**rps-4 (Small ribosomal subunit protein eS4), Caenorhabditis elegans**

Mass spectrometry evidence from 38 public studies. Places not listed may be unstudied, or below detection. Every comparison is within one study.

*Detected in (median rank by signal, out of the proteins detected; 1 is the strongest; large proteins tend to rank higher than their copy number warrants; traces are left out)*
- gonad — #7 of 2500 (1 study)
- L4 larva — #12 of 3800 (2 studies, 9 to 16)
- whole organism — #23 of 4100 (6 studies, 10 to 42)
- larva — #21 of 3300 (1 study)
- intestine — #17 of 2100 (1 study)
- embryo — #16 of 1900 (1 study)
- gravid adult — #22 of 3400 (1 study)
- adult worm — #24 of 2100 (1 study)
- germline — #16 of 720 (1 study)
- whole body — #43 of 4700 (11 studies, middle half 22 to 90)
- whole worm — #32 of 1400 (1 study)
- whole animal — #57 of 4300 (5 studies, 14 to 110)
- young adult — #72 of 3000 (4 studies, 24 to 110)
- dauer larva — #160 of 3100 (1 study)
- whole body (Caenorhabditis elegans with Salmonella enterica) — #200 of 320 (1 study)

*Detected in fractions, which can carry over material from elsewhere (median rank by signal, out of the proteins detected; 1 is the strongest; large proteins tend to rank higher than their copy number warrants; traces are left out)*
- whole animal, insoluble fraction — #12 of 3900 (1 study)
- whole animal, polysomes — #11 of 2900 (1 study)
- L4 larva, mitochondria — #18 of 5900 (1 study)
- whole-animal lysate, insoluble fraction — #40 of 2700 (1 study)
- whole-animal lysate, soluble fraction — #75 of 4000 (1 study)
- larva, soluble fraction — #100 of 790 (1 study)

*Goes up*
- L3 larvae (exiting dauer) vs dauer larvae [whole daf-2(e1370) mutant Caenorhabditis elegans larvae]: 6.1-fold (n=3)
- added Hsp16.2 vs no added chaperone [insoluble fraction of lysate from non-synchronized hsp-17 deletion Caenorhabditis elegans heated at 37 °C]: 3-fold (n=4)

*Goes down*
- adult day 10 vs adult day 1 [single whole adult Caenorhabditis elegans worms]: 3.2-fold (n=10)
- adult day 5 vs adult day 1 [single whole adult Caenorhabditis elegans worms]: 3.1-fold (n=11)
- day 6 vs day 0, wild type [insoluble protein aggregates from Caenorhabditis elegans]: 1.9-fold (n=3)
- day 5 vs day 1 of adulthood, wild type [whole adult C. elegans worms]: 2.1-fold (n=4)
- day 15 vs day 1 of adulthood, wild type [whole adult C. elegans worms]: 3.2-fold (n=4)
- adult day 12 vs adult day 2, both control RNAi [whole adult Caenorhabditis elegans worms fed E. coli HT115]: 1.8-fold (n=5)

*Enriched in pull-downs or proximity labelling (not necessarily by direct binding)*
- TurboID::PRG-1 pull-down vs TurboID::PIE-1 3'UTR control [TurboID proximity-labelling pull-downs from adult Caenorhabditis elegans]: 2.4-fold (n=3)